Title: ETFB Electron transfer flavoprotein subunit beta, mitochondrial, Oryza sativa

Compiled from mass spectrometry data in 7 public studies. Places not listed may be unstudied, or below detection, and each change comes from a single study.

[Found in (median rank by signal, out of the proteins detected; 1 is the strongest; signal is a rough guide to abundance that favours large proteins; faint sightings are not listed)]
leaf (Oryza sativa with Magnaporthe oryzae); rank 840 of 2300 (1 study)
leaf; rank 1800 of 6800 (6 studies, 860 to 3800)
seed; rank 1700 of 6000 (1 study)
anther; rank 950 of 1700 (1 study)